## General transcription factor IIE subunit 2 (Gtf2e2) in Mus musculus

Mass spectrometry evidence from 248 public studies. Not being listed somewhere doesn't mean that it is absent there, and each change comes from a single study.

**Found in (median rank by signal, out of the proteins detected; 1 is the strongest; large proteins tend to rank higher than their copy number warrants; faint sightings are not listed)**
E0771 cells — #700 of 6000 (1 study)
CGR8 cells — #720 of 6000 (1 study)
spermatogonia — #770 of 5900 (2 studies, 460 to 1100)
spermatocytes — #1100 of 7000 (1 study)
ML-1 cells — #1300 of 7000 (1 study)
pluripotent stem cells — #1400 of 7000 (1 study)
Th17 cells — #1300 of 6000 (1 study)
lymph node T cells — #1400 of 7000 (1 study)
retinal progenitor cells — #1200 of 4700 (1 study)
gastruloids — #1300 of 5000 (1 study)
fetal liver HSPCs — #1100 of 3800 (1 study)
round spermatids — #1700 of 6100 (2 studies, 930 to 2400)
posterior presomitic mesoderm — #1800 of 7400 (1 study)
embryonic stem cells — #1500 of 5000 (25 studies, middle half 1200 to 1800)
blood progenitor cells — #2000 of 8300 (1 study)
anterior presomitic mesoderm — #1900 of 7500 (1 study)
somites — #1900 of 7500 (1 study)
Hepa 1-6 cells — #1800 of 6100 (2 studies, 780 to 2900)
B16-F10 cells — #2000 of 7400 (1 study)
CLU177 cells — #1600 of 4100 (1 study)
immortalized macrophages — #1700 of 4900 (1 study)
pre-B cells — #1400 of 3100 (1 study)
embryo head — #2200 of 7400 (1 study)
B16 cells — #1900 of 5600 (1 study)
NSC-34 cells — #2000 of 6300 (1 study)
CD8+ T cells — #2100 of 6700 (12 studies, middle half 1800 to 2900)
neural stem cells — #1600 of 4000 (3 studies, 870 to 2800)
Neuro-2a cells — #2200 of 6900 (3 studies, 1600 to 2900)
mast cells — #2100 of 6600 (1 study)
AML cells — #2000 of 5600 (1 study)
testis — #2100 of 5900 (7 studies, 1400 to 3100)
pancreatic epithelial cells — #2100 of 5400 (1 study)
LLC cells — #2100 of 5500 (1 study)
LM3 cells — #2200 of 5800 (1 study)
B cells — #2300 of 6500 (3 studies, 1600 to 4100)
pancreatic cancer organoids — #2000 of 5100 (1 study)
Pfa1 embryonic fibroblasts — #1300 of 1900 (1 study)
primary neurons — #2800 of 9200 (1 study)
Ba/F3 cells — #2100 of 5300 (2 studies, 1700 to 2500)
T cells — #2300 of 6100 (3 studies, 2300 to 2600)
spinal cord neural stem cells — #2200 of 5400 (1 study)
embryonic cerebral cortex — #2400 of 6200 (2 studies, 2000 to 2700)
MH22a cells — #2400 of 6300 (1 study)
N9 microglia — #2400 of 6300 (1 study)
immortalized bone marrow-derived macrophages — #2300 of 5700 (2 studies, 1600 to 3100)
cytotoxic T cells — #2500 of 6600 (5 studies, 2100 to 2900)
pancreas — #2900 of 7900 (1 study)
BV-2 cells — #2600 of 6200 (3 studies, 1500 to 3000)
cortical neurons (Mus musculus with West Nile virus) — #2300 of 4800 (1 study)
Th2 cells — #2900 of 7200 (2 studies, 2200 to 3500)
IMG microglial cells — #3000 of 7700 (2 studies, 2800 to 3200)
preCFU-E bone marrow progenitors — #2200 of 4400 (1 study)
hematopoietic progenitor cells — #2800 of 6600 (1 study)
RAW264.7 cells (Mus musculus with Streptococcus suis) — #1800 of 2800 (1 study)
preMegE bone marrow progenitors — #2200 of 4200 (1 study)
cortical neurons — #2700 of 6200 (4 studies, 1700 to 3500)
pancreatic cancer cells — #2900 of 7100 (1 study)
naive CD8+ T cells — #2400 of 4700 (2 studies, 2100 to 2700)
spinal cord stem cell cultures — #2500 of 4900 (1 study)
head — #2700 of 5800 (1 study)
embryo — #2700 of 5700 (1 study)
Hoxb8-FL cells — #1800 of 2600 (1 study)
BMA3.1A7 cells — #2700 of 5500 (1 study)
thymus — #3200 of 7800 (3 studies, 2200 to 3700)
NIH-3T3 cells — #3000 of 6800 (3 studies, 2400 to 3200)
neocortex — #2600 of 5100 (1 study)
iKras PDAC cells — #2600 of 5100 (1 study)
bone marrow pro/pre-B cells — #2400 of 4200 (1 study)
induced regulatory T cells — #2300 of 3800 (1 study)
podocytes — #3200 of 7400 (1 study)
CD4+ T cells — #3100 of 7100 (6 studies, 2500 to 3500)
GT1-7 cells — #2300 of 3700 (1 study)
Hoxb8 progenitor cells — #2600 of 4800 (1 study)
bone marrow-derived macrophages — #3000 of 6400 (4 studies, 1800 to 4100)
MutuDC cells — #3100 of 6400 (1 study)
spleen — #3400 of 7800 (6 studies, 2400 to 5400)
neural retina — #3000 of 6200 (2 studies, 3000 to 3100)
blastocyst — #2600 of 4400 (3 studies, 2400 to 3100)
glomerulus — #3000 of 6200 (2 studies, 2800 to 3300)
ovary — #3200 of 6900 (2 studies, 2400 to 4100)
bEnd.3 cells — #2900 of 5300 (2 studies, 2300 to 3400)
embryonic fibroblasts — #3200 of 6500 (17 studies, middle half 2000 to 3500)
bone marrow inflammatory monocytes — #3200 of 6700 (1 study)
fibroblasts — #3200 of 6400 (2 studies, 3100 to 3300)
cancer-associated fibroblasts — #3000 of 5500 (1 study)
lineage-negative bone marrow cells — #2600 of 4000 (1 study)
mini-oocytes — #3200 of 6000 (1 study)
colon epithelial cells — #3400 of 6800 (3 studies, 2100 to 3900)
lung — #3200 of 5800 (2 studies, 2100 to 4300)
skin fibroblasts — #3100 of 5400 (1 study)
lung fibroblasts — #3500 of 7100 (1 study)
Pfa1 cells — #2700 of 4100 (1 study)
activated B cells — #3800 of 7800 (2 studies, 2400 to 5200)
natural killer cells — #2900 of 4600 (2 studies, 2800 to 3100)
liver — #3500 of 6400 (13 studies, middle half 3200 to 4400)
intestinal crypts — #2800 of 4100 (1 study)
RAW264.7 cells — #3200 of 5300 (3 studies, 2500 to 3500)
mIMCD-3 cells — #3200 of 5100 (2 studies, 3100 to 3300)
lung tumor — #3200 of 5000 (2 studies, 2500 to 3800)
bone marrow monocytes — #3000 of 4200 (1 study)
muscle stem cells — #3800 of 6900 (1 study)
tenocytes — #3600 of 6200 (1 study)
γδT17 cells — #3600 of 6100 (1 study)
brain — #4500 of 9400 (3 studies, 4300 to 5300)
spleen B cells — #3600 of 5900 (2 studies, 3400 to 3700)
retina — #3600 of 6100 (5 studies, 1100 to 4800)
lung adenocarcinoma cells — #3500 of 5500 (1 study)
forebrain excitatory neurons — #3200 of 4700 (1 study)
intestine — #4200 of 7800 (2 studies, 3400 to 5100)
heart — #3800 of 6000 (2 studies, 2800 to 4800)
cardiac outflow tract — #3900 of 6200 (1 study)
MEF cells — #3600 of 5100 (1 study)
primary myoblasts — #3900 of 6000 (1 study)
colon epithelium (Mus musculus with Citrobacter rodentium) — #4000 of 6300 (1 study)
hepatoma cells — #4700 of 8600 (1 study)
kidney — #4700 of 8200 (3 studies, 2300 to 5700)
cortical astrocytes — #4200 of 6500 (1 study)
splenic red pulp macrophages — #4200 of 6400 (1 study)
skeletal muscle — #4600 of 7500 (2 studies, 3800 to 5500)
microglia — #4900 of 8300 (2 studies, 3100 to 6700)
C2C12 cells — #4600 of 7200 (1 study)
cerebellum — #4700 of 6900 (1 study)
pancreatic islets — #5300 of 8400 (3 studies, 3000 to 5500)
glomeruli — #6000 of 9700 (1 study)
spinal cord macrophages — #5700 of 8400 (1 study)
striatum — #6100 of 8800 (1 study)

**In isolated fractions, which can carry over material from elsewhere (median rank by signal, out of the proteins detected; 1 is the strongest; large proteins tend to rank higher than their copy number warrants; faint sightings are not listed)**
embryonic stem cells, mitotic chromosomes — #530 of 3100 (1 study)
embryonic stem cells, nucleus — #880 of 6700 (1 study)
embryonic stem cells, chromatin — #710 of 3400 (4 studies, 470 to 1000)
early differentiated embryonic stem cells, chromatin — #1100 of 4200 (1 study)
stem cells, chromatin — #1100 of 4300 (1 study)
pluripotent stem cells, chromatin — #1300 of 5600 (1 study)
epiblast stem cells, chromatin — #1200 of 4000 (1 study)
bone marrow, cytoplasm — #1900 of 8000 (1 study)

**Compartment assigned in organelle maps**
nucleus — liver

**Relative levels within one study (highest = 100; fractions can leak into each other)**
BV-2 cells 100, microglia 58, cultured microglia 11
fractions of neural stem cells: cytosol 100, whole 83, nucleus 44

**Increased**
primary B cells from mouse lymph nodes, activated in culture | LPS + IL-4 stimulation vs naive | 4.7-fold (n=3)
primary B cells from mouse lymph nodes | activated vs naive | 2.7-fold (n=3)
CD19+ B cells sorted from lymph nodes of adult C57BL/6 mice | LPS and IL-4 (24 h) vs naive | 2.3-fold (n=3)
B cells purified from lymph nodes of adult C57BL/6 mice | anti-CD40 (40 h) vs naive | 2.1-fold (n=3)
B cells purified from lymph nodes of adult C57BL/6 mice | anti-CD40 + IL-4 (40 h) vs naive | 3-fold (n=3)
B cells purified from lymph nodes of adult C57BL/6 mice | anti-IgM (40 h) vs naive | 4.7-fold (n=3)
B cells purified from lymph nodes of adult C57BL/6 mice | anti-IgM + anti-CD40 (40 h) vs naive | 5.5-fold (n=3); this study has 2 more such comparisons
blastocysts from C57BL/6J female x PWK/PhJ male mice, cultured in vitro from 8-cell embryos vs full-grown oocytes of C57BL/6J female mice | blastocyst vs full-grown oocyte | quantified only in Blastocyst (n=2)
CD8+ T cells from wild-type mice | CD3/CD28 stimulation for 48 h vs not stimulated, Foxk1 knockout | 1.8-fold (n=4)
immortalized bone-marrow-derived macrophages from mice | Pam3CSK4 (100 ng/mL, 6 h) vs untreated | 2.4-fold (n=3)
immortalized bone-marrow-derived macrophages from mice | extracellular Kdo2-lipid A (1 ng/mL, 24 h) vs untreated | 2.3-fold (n=3)
immortalized bone-marrow-derived macrophages from mice | Pam3CSK4 priming then transfected Kdo2-lipid A vs untreated | 2.2-fold (n=3)
immortalized bone-marrow-derived macrophages from mice | Pam3CSK4 priming then transfected lipid IVa vs untreated | 2.1-fold (n=3)
intestinal epithelial cells isolated from the colon of mice | wild-type Citrobacter rodentium infection vs uninfected | 1.4-fold (n=2)
mouse kidney medullary (KM) cells | ethanol vs untreated, in wild-type cells | quantified only in WT EtOH (n=3)
cultured primary mouse mast cells | IL-4 vs untreated | 1.6-fold (n=4)
cultured primary mouse mast cells | IL-4 and IL-33 vs untreated | 1.6-fold (n=4)
mouse MH22a hepatoma cells | tirapazamine-resistant subline (kept in 5 µM tirapazamine) vs parental line | 1.3-fold (n=3)
right ventricle of mice | Pkp2 conditional knockout vs control | 1.4-fold (n=5)

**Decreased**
primary B cells from mouse lymph nodes, activated in culture | rapamycin vs no rapamycin, both with anti-IgM + anti-CD40 + IL-4 | 1.6-fold (n=3)
brain of C57BL/6J mice | 4 weeks vs 1 week of age | 2.1-fold (n=9)
mouse embryonic fibroblasts and early iPSC colonies during reprogramming with Yamanaka factors | CYLD-deficient vs wild-type, day 3 of reprogramming | 1.7-fold (n=3)
mouse embryonic fibroblasts and early iPSC colonies during reprogramming with Yamanaka factors | CYLD-deficient vs wild-type, day 4 of reprogramming | 1.5-fold (n=3)
mini-gut organoids grown from mouse Lgr5+ intestinal stem cells in Matrigel | differentiated enterocyte-like state (Wnt inhibition with IWP-2) vs crypt-like state (Wnt stimulation with CHIR99021) | 2.8-fold (n=3)
mini-gut organoids grown in Matrigel from mouse Lgr5+ intestinal stem cells | differentiated (Wnt inhibition, IWP-2) vs crypt-like (Wnt stimulation, CHIR99021) | 2.8-fold (n=3)
kidney of C57BL/6J mice | 4 weeks vs 1 week of age | 2.1-fold (n=10)
whole lenses of postnatal day 1 C57BL/6J mice vs whole lenses of embryonic day 15.5 C57BL/6J mice | postnatal day 1 vs embryonic day 15.5, wild type | 2.1-fold (n=3)

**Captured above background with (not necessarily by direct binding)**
nuclear extracts of mouse embryonic stem cells incubated with beads | Klf2 pull-down vs control pull-down | 3.4-fold (n=2, technical repeats)
anti-FLAG pull-downs from crosslinked chromatin of mouse embryonic stem cells | wild-type Morc3-3xFLAG rescue pull-down vs untagged control pull-down | quantified only in Morc3 wt rescue (n=3)
anti-TET1 ChIP-MS pull-downs from mouse embryonic stem cells grown in serum plus LIF | TET1 pull-down from wild-type cells vs Tet1 knockout cells | 2.3-fold (n=3)

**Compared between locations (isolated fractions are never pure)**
Mus musculus | liver vs brain | 1.3-fold higher (n=2)
Mus musculus nuclear extract | lung vs liver, ZT7 | 1.8-fold lower (n=3)
mouse neural stem cells | nucleus vs whole cell input | 1.9-fold lower (n=4)
mouse neural stem cells | nucleus vs cytosol | 2.3-fold lower (n=4)
Mus musculus | pDC vs cDC1 | 1.6-fold lower (n=4)
Mus musculus | outer nuclear layer vs photoreceptor segments, in control mice | 6-fold higher (n=6)

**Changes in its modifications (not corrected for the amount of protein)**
S31 phosphorylation (Q9D902): mouse Ba/F3 cells expressing FLT3-ITD with the insertion in the juxtamembrane domain | quizartinib (24 h) vs untreated | 1.9-fold lower (n=4)
S31 phosphorylation (Q9D902): ULK1/ULK2 double knockout mouse embryonic fibroblasts | HBSS starvation (1 h) vs fed DMEM, in ULK1-re-expressing cells | 1.8-fold lower (n=5)
S31 phosphorylation (UID33145): mouse IB10 embryonic stem cells | 1 Gy X-rays vs unirradiated, 5 min after irradiation | 1.6-fold lower (n=6)
S31 phosphorylation (Q9D902): mouse NIH3T3 cell clones stably expressing human Erk1 | day 3 vs day 1 after plating, wild-type Erk1 | 2.7-fold lower (n=3)
S31 phosphorylation (Q9D902): mouse NIH3T3 cell clones stably expressing human Erk1 | day 3 vs day 1 after plating, Erk1 R84H | 4.3-fold lower (n=3)